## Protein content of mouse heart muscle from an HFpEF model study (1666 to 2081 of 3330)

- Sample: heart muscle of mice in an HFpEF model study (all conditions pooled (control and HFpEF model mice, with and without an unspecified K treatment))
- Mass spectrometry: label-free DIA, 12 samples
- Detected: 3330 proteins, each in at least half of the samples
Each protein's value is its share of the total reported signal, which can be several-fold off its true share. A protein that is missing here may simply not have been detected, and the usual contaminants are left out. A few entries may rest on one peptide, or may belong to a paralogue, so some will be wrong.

Gene	Description	Amount (ppm)	Found in
Cryz	Quinone oxidoreductase	18	12/12
Gphn	Gephyrin	17	12/12
Ubfd1	Ubiquitin domain-containing protein UBFD1	17	11/12
Uap1l1	UDP-N-acetylhexosamine pyrophosphorylase-like protein 1	17	12/12
Shmt1	Serine hydroxymethyltransferase, cytosolic	17	12/12
Ddx39b	Spliceosome RNA helicase Ddx39b	17	12/12
Oxnad1	Oxidoreductase NAD-binding domain-containing protein 1	17	11/12
Map2k4	Dual specificity mitogen-activated protein kinase kinase 4	17	12/12
Trappc3	Trafficking protein particle complex subunit 3	17	12/12
Galt	Galactose-1-phosphate uridylyltransferase	17	12/12
Rack1	Small ribosomal subunit protein RACK1	17	11/12
Rbbp4	Histone-binding protein RBBP4	17	12/12
Erlin2	Erlin-2	17	12/12
Sec23a	Protein transport protein Sec23A	17	12/12
Purb	Transcriptional regulator protein Pur-beta	17	12/12
Pnp	Purine nucleoside phosphorylase	17	12/12
Aqp7	Aquaporin-7	17	12/12
Ubac1	Ubiquitin-associated domain-containing protein 1	17	12/12
Serpinb6b	NK13	17	12/12
Pdf	Peptide deformylase, mitochondrial	17	12/12
Gstm7	Glutathione S-transferase Mu 7	17	12/12
Dpy30	Protein dpy-30 homolog	17	12/12
Sephs1	Selenide, water dikinase 1	17	12/12
Cmpk2	UMP-CMP kinase 2, mitochondrial	17	12/12
Rab12	Ras-related protein Rab-12	17	12/12
Ggps1	Geranylgeranyl pyrophosphate synthase	17	12/12
Ap1b1	AP-1 complex subunit beta-1	17	12/12
Snap29	Synaptosomal-associated protein 29	17	12/12
Atg3	Ubiquitin-like-conjugating enzyme ATG3	17	12/12
Epm2a	Laforin	17	11/12
Abhd10	Palmitoyl-protein thioesterase ABHD10, mitochondrial	17	12/12
Add1	Alpha-adducin	17	12/12
Dusp23	Dual specificity protein phosphatase 23	17	12/12
Arpin	Arpin	17	12/12
Hyou1	Hypoxia up-regulated protein 1	17	12/12
Psmd11	26S proteasome non-ATPase regulatory subunit 11	17	12/12
Itih2	Inter-alpha-trypsin inhibitor heavy chain H2	17	12/12
Arfgap1	ADP-ribosylation factor GTPase-activating protein 1	17	12/12
Mrpl54	Large ribosomal subunit protein mL54	17	12/12
Eif3k	Eukaryotic translation initiation factor 3 subunit K	17	12/12
Utrn	Utrophin	17	12/12
Mvp	Major vault protein	17	12/12
Eno2	Gamma-enolase	17	12/12
Tomm34	Mitochondrial import receptor subunit TOM34	17	12/12
Stx4	Syntaxin-4	17	12/12
Gatb	Glutamyl-tRNA(Gln) amidotransferase subunit B, mitochondrial	17	12/12
Tgfb1i1	Transforming growth factor beta-1-induced transcript 1 protein	17	12/12
Mrpl19	Large ribosomal subunit protein bL19m	17	12/12
Acbd3	Golgi resident protein GCP60	17	12/12
Itih3	Inter-alpha-trypsin inhibitor heavy chain H3	17	11/12
Rab5a	Ras-related protein Rab-5A	17	12/12
Khk	Ketohexokinase	17	11/12
Ecpas	Proteasome adapter and scaffold protein ECM29	16	9/12
Vps26a	Vacuolar protein sorting-associated protein 26A	16	9/12
Hcfc1	Host cell factor 1	16	12/12
Chchd5	Coiled-coil-helix-coiled-coil-helix domain-containing protein 5	16	12/12
Ipo7	Importin-7	16	11/12
Twsg1	Twisted gastrulation protein homolog 1	16	12/12
Afg1l	AFG1-like ATPase	16	12/12
Snrpd1	Small nuclear ribonucleoprotein Sm D1	16	12/12
Blvra	Biliverdin reductase A	16	12/12
Wbp2	WW domain-binding protein 2	16	12/12
Rpl35a	Large ribosomal subunit protein eL33	16	10/12
Pnpo	Pyridoxine-5'-phosphate oxidase	16	12/12
Palm	Paralemmin-1	16	12/12
F11r	Junctional adhesion molecule A	16	12/12
Ecsit	Evolutionarily conserved signaling intermediate in Toll pathway, mitochondrial	16	12/12
Cdnf	Cerebral dopamine neurotrophic factor	16	12/12
Rps15a	Small ribosomal subunit protein uS8	16	12/12
Naprt	Nicotinate phosphoribosyltransferase	16	12/12
Vars1	Valine--tRNA ligase	16	12/12
Plec	Plectin	16	12/12
Eps15l1	Epidermal growth factor receptor substrate 15-like 1	16	12/12
Rpl15	Large ribosomal subunit protein eL15	16	8/12
Saraf	Store-operated calcium entry-associated regulatory factor	16	12/12
Rps20	Small ribosomal subunit protein uS10	16	12/12
Impa2	Inositol monophosphatase 2	16	12/12
Puf60	Poly(U)-binding-splicing factor PUF60	16	12/12
Nt5c3a	Cytosolic 5'-nucleotidase 3A	16	12/12
Fdx2	Ferredoxin-2, mitochondrial	16	12/12
Sync	Syncoilin	16	12/12
Shank3	SH3 and multiple ankyrin repeat domains protein 3	16	12/12
Cwc15	Spliceosome-associated protein CWC15 homolog	16	8/12
Tmlhe	Trimethyllysine dioxygenase, mitochondrial	16	12/12
Rhot1	Mitochondrial Rho GTPase 1	16	12/12
Uggt1	UDP-glucose:glycoprotein glucosyltransferase 1	16	12/12
Gss	Glutathione synthetase	16	12/12
Arpc5	Actin-related protein 2/3 complex subunit 5	16	12/12
Ccs	Copper chaperone for superoxide dismutase	16	12/12
Appl1	DCC-interacting protein 13-alpha	16	12/12
Sdhaf3	Succinate dehydrogenase assembly factor 3, mitochondrial	16	12/12
Slc12a4	Solute carrier family 12 member 4	16	12/12
COA4	Cytochrome c oxidase assembly factor 4 homolog, mitochondrial	16	12/12
Abat	4-aminobutyrate aminotransferase, mitochondrial	16	12/12
Slc25a46	Mitochondrial outer membrane protein SLC25A46	16	12/12
Mrpl47	Large ribosomal subunit protein uL29m	16	12/12
Rps16	Small ribosomal subunit protein uS9	16	12/12
Gclm	Glutamate--cysteine ligase regulatory subunit	16	12/12
Ppp3ca	Protein phosphatase 3 catalytic subunit alpha	16	12/12
Lgmn	Legumain	16	12/12
Lamtor2	Ragulator complex protein LAMTOR2	15	12/12
Myadm	Myeloid-associated differentiation marker	15	12/12
Timm17b	Mitochondrial import inner membrane translocase subunit Tim17-B	15	11/12
Dek	Protein DEK	15	12/12
Tmed4	Transmembrane emp24 domain-containing protein 4	15	12/12
Rbmx	RNA-binding motif protein, X chromosome	15	12/12
Tpp2	Tripeptidyl-peptidase 2	15	12/12
Ndrg1	Protein NDRG1	15	12/12
Vps4a	Vacuolar protein sorting-associated protein 4A	15	12/12
Cul1	Cullin-1	15	12/12
Snx3	Sorting nexin-3	15	12/12
Aarsd1	Alanyl-tRNA editing protein Aarsd1	15	12/12
Klkb1	Plasma kallikrein	15	12/12
Memo1	Protein MEMO1	15	12/12
Rpl27	Large ribosomal subunit protein eL27	15	10/12
Yars1	Tyrosine--tRNA ligase, cytoplasmic	15	12/12
Dbnl	Drebrin-like protein	15	12/12
Mia2	Melanoma inhibitory activity protein 2	15	12/12
Clint1	Clathrin interactor 1	15	12/12
Snx1	Sorting nexin-1	15	12/12
Strn	Striatin	15	12/12
Eif3h	Eukaryotic translation initiation factor 3 subunit H	15	12/12
Arl3	ADP-ribosylation factor-like protein 3	15	12/12
Mrps27	Small ribosomal subunit protein mS27	15	12/12
Gfm2	Ribosome-releasing factor 2, mitochondrial	15	12/12
Hspa12b	Heat shock 70 kDa protein 12B	15	12/12
Efemp1	EGF-containing fibulin-like extracellular matrix protein 1	15	12/12
Clns1a	Methylosome subunit pICln	15	12/12
Enpep	Glutamyl aminopeptidase	15	12/12
Tjp2	Tight junction protein 2	15	12/12
Pde12	2',5'-phosphodiesterase 12	15	12/12
Echdc1	Ethylmalonyl-CoA decarboxylase	15	12/12
Copz1	Coatomer subunit zeta-1	15	11/12
Tsn	Translin	15	12/12
Pin1	Peptidyl-prolyl cis-trans isomerase NIMA-interacting 1	15	12/12
Mat2b	Methionine adenosyltransferase 2 subunit beta	15	12/12
Slc3a2	Amino acid transporter heavy chain SLC3A2	15	12/12
Acacb	Acetyl-CoA carboxylase 2	15	12/12
Nudt13	NAD(P)H pyrophosphatase NUDT13, mitochondrial	15	12/12
Bpnt1	3'(2'),5'-bisphosphate nucleotidase 1	15	12/12
Cct4	T-complex protein 1 subunit delta	15	12/12
Rps4x	Small ribosomal subunit protein eS4	15	12/12
Plaat3	Phospholipase A and acyltransferase 3	15	11/12
Srprb	Signal recognition particle receptor subunit beta	15	12/12
Ppp1r14b	Protein phosphatase 1 regulatory subunit 14B	15	12/12
Spag7	Sperm-associated antigen 7	15	12/12
Slk	STE20-like serine/threonine-protein kinase	15	12/12
Ppp6r3	Serine/threonine-protein phosphatase 6 regulatory subunit 3	15	12/12
Ppp1r12c	Protein phosphatase 1 regulatory subunit 12C	14	12/12
Urod	Uroporphyrinogen decarboxylase	14	12/12
Pts	6-pyruvoyl tetrahydrobiopterin synthase	14	12/12
Arhgef1	Rho guanine nucleotide exchange factor 1	14	12/12
Mrps26	Small ribosomal subunit protein mS26	14	12/12
Ank2	Ankyrin-2	14	12/12
Capn1	Calpain-1 catalytic subunit	14	12/12
Pf4	Platelet factor 4	14	11/12
Pxn	Paxillin	14	12/12
Inpp1	Inositol polyphosphate 1-phosphatase	14	11/12
Tspan9	Tetraspanin-9	14	11/12
Ghitm	Growth hormone-inducible transmembrane protein	14	11/12
Saa4	Serum amyloid A-4 protein	14	11/12
Has1	Hyaluronan synthase 1	14	12/12
Hnrnpc	Heterogeneous nuclear ribonucleoproteins C1/C2	14	12/12
Cmc1	COX assembly mitochondrial protein homolog	14	12/12
Etf1	Eukaryotic peptide chain release factor subunit 1	14	11/12
Ddost	Dolichyl-diphosphooligosaccharide--protein glycosyltransferase 48 kDa subunit	14	11/12
Coro1b	Coronin-1B	14	12/12
Prkaa2	5'-AMP-activated protein kinase catalytic subunit alpha-2	14	9/12
Itm2b	Integral membrane protein 2B	14	12/12
Pls3	Plastin-3	14	12/12
Hars1	Histidine--tRNA ligase, cytoplasmic	14	12/12
Mospd1	Motile sperm domain-containing protein 1	14	12/12
Tbcc	Tubulin-specific chaperone C	14	12/12
Psmb3	Proteasome subunit beta type-3	14	12/12
Dmac1	Distal membrane-arm assembly complex protein 1	14	12/12
Myo18a	Unconventional myosin-XVIIIa	14	12/12
Mrpl9	Large ribosomal subunit protein bL9m	14	11/12
Marchf5	E3 ubiquitin-protein ligase MARCHF5	14	11/12
Dynll1	Dynein light chain 1, cytoplasmic	14	12/12
Anp32e	Acidic leucine-rich nuclear phosphoprotein 32 family member E	14	12/12
Pxdn	Peroxidasin homolog	14	12/12
Sar1b	Small COPII coat GTPase SAR1B	14	12/12
Lactb2	Endoribonuclease LACTB2	14	12/12
Wasf2	Actin-binding protein WASF2	14	12/12
Chchd1	Small ribosomal subunit protein mS37	14	12/12
Triap1	TP53-regulated inhibitor of apoptosis 1	14	12/12
Rock2	Rho-associated protein kinase 2	14	12/12
Cbr2	Carbonyl reductase [NADPH] 2	14	12/12
Yars2	Tyrosine--tRNA ligase, mitochondrial	14	12/12
Ncbp2as2	RIKEN cDNA 0610012G03 gene	14	12/12
Rab6a	Ras-related protein Rab-6A	14	12/12
Apoc4	Apolipoprotein C-IV	14	12/12
Rcc2	Protein RCC2	14	10/12
Stx17	Syntaxin-17	14	12/12
Mrpl46	Large ribosomal subunit protein mL46	14	12/12
Sirt3	NAD-dependent protein deacetylase sirtuin-3	14	11/12
Mrps5	Small ribosomal subunit protein uS5m	14	12/12
Iqgap1	Ras GTPase-activating-like protein IQGAP1	14	12/12
Ttc1	Tetratricopeptide repeat protein 1	14	11/12
Actr10	Actin-related protein 10	14	12/12
Psmd3	26S proteasome non-ATPase regulatory subunit 3	14	12/12
Stat5b	Signal transducer and activator of transcription 5B	14	12/12
Srp54	Signal recognition particle subunit SRP54	14	10/12
Exoc8	Exocyst complex component 8	14	12/12
Farsa	Phenylalanine--tRNA ligase alpha subunit	14	12/12
Mesd	LRP chaperone MESD	14	12/12
Cyrib	CYFIP-related Rac1 interactor B	14	12/12
Ccar2	Cell cycle and apoptosis regulator protein 2	14	12/12
Snca	Alpha-synuclein	14	12/12
Hmgb2	High mobility group protein B2	13	12/12
Atxn2	Ataxin-2	13	12/12
Ppp1r13l	RelA-associated inhibitor	13	12/12
Ago2	Protein argonaute-2	13	12/12
Pip4p2	Type 2 phosphatidylinositol 4,5-bisphosphate 4-phosphatase	13	12/12
Orm1	Alpha-1-acid glycoprotein 1	13	12/12
Edf1	Endothelial differentiation-related factor 1	13	12/12
Nudt2	Bis(5'-nucleosyl)-tetraphosphatase [asymmetrical]	13	12/12
Igkv3-7	Immunoglobulin kappa variable 3-7	13	12/12
Mydgf	Myeloid-derived growth factor	13	12/12
Snd1	Staphylococcal nuclease domain-containing protein 1	13	12/12
Ubap2	Ubiquitin-associated protein 2	13	12/12
Macf1	Microtubule-actin cross-linking factor 1, isoforms 1/2/3/4	13	12/12
Ubl5	Ubiquitin-like protein 5	13	12/12
Igkv5-39	Immunoglobulin kappa variable 5-39	13	12/12
Rufy1	RUN and FYVE domain-containing protein 1	13	11/12
Limd1	LIM domain-containing protein 1	13	12/12
Oga	Protein O-GlcNAcase	13	11/12
Qsox1	Sulfhydryl oxidase 1	13	12/12
Rap1b	Ras-related protein Rap-1b	13	12/12
Gsr	Glutathione reductase, mitochondrial	13	12/12
Atp6v1b2	V-type proton ATPase subunit B, brain isoform	13	12/12
Kctd12	BTB/POZ domain-containing protein KCTD12	13	12/12
Vps13c	Intermembrane lipid transfer protein VPS13C	13	12/12
Mul1	Mitochondrial ubiquitin ligase activator of NFKB 1	13	12/12
Homer1	Homer protein homolog 1	13	12/12
Pglyrp2	N-acetylmuramoyl-L-alanine amidase	13	10/12
Arpc4	Actin-related protein 2/3 complex subunit 4	13	12/12
Rps9	Small ribosomal subunit protein uS4	13	11/12
Nudt9	ADP-ribose pyrophosphatase, mitochondrial	13	12/12
Ace	Angiotensin-converting enzyme	13	12/12
Nde1	Nuclear distribution protein nudE homolog 1	13	12/12
Ddi2	Protein DDI1 homolog 2	13	12/12
Pcnp	PEST proteolytic signal-containing nuclear protein	13	12/12
Phldb1	Pleckstrin homology-like domain family B member 1	13	12/12
Nudt5	ADP-sugar pyrophosphatase	13	12/12
Tefm	Transcription elongation factor, mitochondrial	13	11/12
Pet117	Protein PET117 homolog, mitochondrial	13	12/12
Snu13	NHP2-like protein 1	13	12/12
Ca14	Carbonic anhydrase 14	13	12/12
Efl1	Elongation factor-like GTPase 1	13	12/12
Eif3c	Eukaryotic translation initiation factor 3 subunit C	13	12/12
Clasp1	CLIP-associating protein 1	13	12/12
Tmem30a	Cell cycle control protein 50A	13	12/12
Q8WUR0	Protein C19orf12 homolog	13	12/12
Alyref	THO complex subunit 4	13	12/12
Myl1	Myosin light chain 1/3, skeletal muscle isoform	13	12/12
Copa	Coatomer subunit alpha	13	12/12
Cd99l2	CD99 antigen-like protein 2	13	12/12
Stk39	STE20/SPS1-related proline-alanine-rich protein kinase	13	10/12
Cav2	Caveolin-2	13	12/12
Egfr	Epidermal growth factor receptor	13	12/12
Mrpl16	Large ribosomal subunit protein uL16m	13	11/12
Srp9	Signal recognition particle 9 kDa protein	13	12/12
Col18a1	Collagen alpha-1(XVIII) chain	13	12/12
Coa5	Cytochrome c oxidase assembly factor 5	13	12/12
Myh7	Myosin-7	12	12/12
Rad23a	UV excision repair protein RAD23 homolog A	12	12/12
Anxa3	Annexin A3	12	10/12
Bnip3	BCL2/adenovirus E1B 19 kDa protein-interacting protein 3	12	12/12
Scn5a	Sodium channel protein type 5 subunit alpha	12	12/12
Prrc1	Protein PRRC1	12	12/12
Impa1	Inositol monophosphatase 1	12	12/12
Lrrc39	Leucine-rich repeat-containing protein 39	12	11/12
Ilf3	Interleukin enhancer-binding factor 3	12	12/12
Parvb	Beta-parvin	12	12/12
Metap1	Methionine aminopeptidase 1	12	12/12
Xirp1	Xin actin-binding repeat-containing protein 1	12	12/12
Dhdh	Trans-1,2-dihydrobenzene-1,2-diol dehydrogenase	12	12/12
Eif6	Eukaryotic translation initiation factor 6	12	12/12
Cdc42bpb	Serine/threonine-protein kinase MRCK beta	12	12/12
Preb	Guanine nucleotide-exchange factor SEC12	12	12/12
Il1rap	Interleukin-1 receptor accessory protein	12	12/12
Ivns1abp	Influenza virus NS1A-binding protein homolog	12	12/12
Rab1a	Ras-related protein Rab-1A	12	12/12
Dnlz	DNL-type zinc finger protein	12	12/12
Q9CWB7	Glutaredoxin-like protein C5orf63 homolog	12	12/12
Dctn4	Dynactin subunit 4	12	12/12
Poldip2	Polymerase delta-interacting protein 2	12	12/12
Snrpa1	U2 small nuclear ribonucleoprotein A'	12	12/12
Edc4	Enhancer of mRNA-decapping protein 4	12	12/12
Plp2	Proteolipid protein 2	12	12/12
Cacnb2	Voltage-dependent L-type calcium channel subunit beta-2	12	12/12
Carhsp1	Calcium-regulated heat stable protein 1	12	12/12
Capza1	F-actin-capping protein subunit alpha-1	12	12/12
Card19	Caspase recruitment domain-containing protein 19	12	12/12
Plcd1	1-phosphatidylinositol 4,5-bisphosphate phosphodiesterase delta-1	12	12/12
Lifr	Leukemia inhibitory factor receptor	12	11/12
Alkbh3	Alpha-ketoglutarate-dependent dioxygenase alkB homolog 3	12	12/12
Rab21	Ras-related protein Rab-21	12	12/12
Bst2	Bone marrow stromal antigen 2	12	12/12
Tpd52l1	Tumor protein D53	12	12/12
Tmed10	Transmembrane emp24 domain-containing protein 10	12	12/12
Rps29	Small ribosomal subunit protein uS14	12	12/12
Sod3	Extracellular superoxide dismutase [Cu-Zn]	12	12/12
Tpd52	Tumor protein D52	12	12/12
Retreg1	Reticulophagy regulator 1	12	12/12
Prune1	Exopolyphosphatase PRUNE1	12	12/12
Igf2r	Cation-independent mannose-6-phosphate receptor	12	12/12
Mtch1	Mitochondrial carrier homolog 1	12	12/12
Strn3	Striatin-3	12	12/12
Tcp11l2	T-complex protein 11-like protein 2	12	12/12
Spg7	Mitochondrial inner membrane m-AAA protease component paraplegin	12	11/12
Ppme1	Protein phosphatase methylesterase 1	12	12/12
Pepd	Xaa-Pro dipeptidase	12	12/12
Agrn	Agrin	12	12/12
Babam2	BRISC and BRCA1-A complex member 2	12	12/12
Clasp2	CLIP-associating protein 2	12	12/12
Rps7	Small ribosomal subunit protein eS7	12	10/12
Ndufaf1	Complex I intermediate-associated protein 30, mitochondrial	12	11/12
Hectd1	E3 ubiquitin-protein ligase HECTD1	12	12/12
Metap1d	Methionine aminopeptidase 1D, mitochondrial	12	12/12
Ppp1r2	Protein phosphatase inhibitor 2	12	12/12
Nt5dc3	5'-nucleotidase domain-containing protein 3	12	12/12
Setd7	Histone-lysine N-methyltransferase SETD7	12	12/12
Cnn2	Calponin-2	12	12/12
Cops2	COP9 signalosome complex subunit 2	12	12/12
Mmrn2	Multimerin-2	12	12/12
Rbm20	RNA-binding protein 20	12	12/12
Rras2	Ras-related protein R-Ras2	12	12/12
Rexo2	Oligoribonuclease, mitochondrial	12	12/12
Hmbs	Porphobilinogen deaminase	12	12/12
Acsm5	Acyl-coenzyme A synthetase ACSM5, mitochondrial	12	12/12
Wdr45b	WD repeat domain phosphoinositide-interacting protein 3	12	11/12
Septin8	Septin-8	12	12/12
Entpd1	Ectonucleoside triphosphate diphosphohydrolase 1	11	12/12
Cavin3	Caveolae-associated protein 3	11	12/12
Nsf	Vesicle-fusing ATPase	11	11/12
Tmed9	Transmembrane emp24 domain-containing protein 9	11	11/12
Bles03	UPF0696 protein C11orf68 homolog	11	12/12
Nfib	Nuclear factor 1 B-type	11	12/12
Git1	ARF GTPase-activating protein GIT1	11	12/12
Cbx1	Chromobox protein homolog 1	11	12/12
Slc12a2	Solute carrier family 12 member 2	11	10/12
Eif3i	Eukaryotic translation initiation factor 3 subunit I	11	12/12
Abcf1	ATP-binding cassette sub-family F member 1	11	12/12
Clptm1	Putative lipid scramblase CLPTM1	11	12/12
Erh	Enhancer of rudimentary homolog	11	11/12
Ccdc22	Coiled-coil domain-containing protein 22	11	12/12
Erc1	ELKS/Rab6-interacting/CAST family member 1	11	12/12
Hook3	Protein Hook homolog 3	11	12/12
Nup54	Nuclear pore complex protein Nup54	11	11/12
Snx12	Sorting nexin-12	11	12/12
Ndufaf7	Protein arginine methyltransferase NDUFAF7, mitochondrial	11	11/12
Dohh	Deoxyhypusine hydroxylase	11	12/12
Emc4	ER membrane protein complex subunit 4	11	12/12
Pdp2	[Pyruvate dehydrogenase [acetyl-transferring]]-phosphatase 2, mitochondrial	11	10/12
Lias	Lipoyl synthase, mitochondrial	11	12/12
Maip1	m-AAA protease-interacting protein 1, mitochondrial	11	12/12
Jph1	Junctophilin-1	11	12/12
Mlec	Malectin	11	12/12
Rab35	Ras-related protein Rab-35	11	9/12
Snx18	Sorting nexin-18	11	12/12
Stx8	Syntaxin-8	11	12/12
Lrp1	Prolow-density lipoprotein receptor-related protein 1	11	12/12
Emc8	ER membrane protein complex subunit 8	11	12/12
Vps28	Vacuolar protein sorting-associated protein 28 homolog	11	12/12
Smad2/Smad3/Smad9	Mothers against decapentaplegic homolog 2	11	12/12
Plpp3	Phospholipid phosphatase 3	11	12/12
Fscn1	Fascin	11	12/12
Gpld1	Phosphatidylinositol-glycan-specific phospholipase D	11	12/12
Fam98b	Protein FAM98B	11	11/12
Eea1	Early endosome antigen 1	11	12/12
Ddx17	Probable ATP-dependent RNA helicase DDX17	11	12/12
Cxadr	Coxsackievirus and adenovirus receptor homolog	11	12/12
Csrp2	Cysteine and glycine-rich protein 2	11	12/12
Cpq	Carboxypeptidase Q	11	12/12
Samhd1	Deoxynucleoside triphosphate triphosphohydrolase SAMHD1	11	9/12
Snf8	Vacuolar-sorting protein SNF8	11	11/12
Lars2	Probable leucine--tRNA ligase, mitochondrial	11	12/12
Ptprm	Receptor-type tyrosine-protein phosphatase mu	11	12/12
Nomo1	BOS complex subunit NOMO1	11	12/12
Ckap5	Cytoskeleton-associated protein 5	11	12/12
Ctsc	Dipeptidyl peptidase 1	11	12/12
Lypd8l	EP1	11	12/12
Snx6	Sorting nexin-6	11	12/12
Tars2	Threonine--tRNA ligase, mitochondrial	11	11/12
Sepsecs	O-phosphoseryl-tRNA(Sec) selenium transferase	11	11/12
Snrpb/Snrpn	Small nuclear ribonucleoprotein-associated protein B	11	12/12
Pbxip1	Pre-B-cell leukemia transcription factor-interacting protein 1	11	12/12
Ruvbl2	RuvB-like 2	11	11/12
Mrpl4	Large ribosomal subunit protein uL4m	11	10/12
Lrrfip2	Leucine-rich repeat flightless-interacting protein 2	11	12/12
Cacna1c	Voltage-dependent L-type calcium channel subunit alpha-1C	11	12/12
Txndc5	Thioredoxin domain-containing protein 5	11	12/12
Pvr	Poliovirus receptor	11	12/12
Sptb	Spectrin beta chain, erythrocytic	11	12/12
Xpnpep1	Xaa-Pro aminopeptidase 1	11	12/12
Mustn1	Musculoskeletal embryonic nuclear protein 1	11	12/12
Ppt1	Palmitoyl-protein thioesterase 1	11	12/12
Ilvbl	2-hydroxyacyl-CoA lyase 2	11	12/12
Tmed1	Transmembrane emp24 domain-containing protein 1	11	12/12
Agt	Angiotensinogen	11	12/12
Tiprl	TIP41-like protein	11	11/12
Gapvd1	GTPase-activating protein and VPS9 domain-containing protein 1	11	12/12
Jpt1	Jupiter microtubule associated homolog 1	10	12/12
Usp9x	Ubiquitin carboxyl-terminal hydrolase 9X	10	12/12
Selenof	Selenoprotein F	10	12/12
Znf207	BUB3-interacting and GLEBS motif-containing protein ZNF207	10	10/12
C9	Complement component C9	10	12/12
Cdk5rap3	CDK5 regulatory subunit-associated protein 3	10	12/12
Ube2o	(E3-independent) E2 ubiquitin-conjugating enzyme UBE2O	10	12/12
Farsb	Phenylalanine--tRNA ligase beta subunit	10	12/12
Tesc	Calcineurin B homologous protein 3	10	12/12
Babam1	BRISC and BRCA1-A complex member 1	10	12/12
Plbd2	Putative phospholipase B-like 2	10	11/12
Rftn1	Raftlin	10	12/12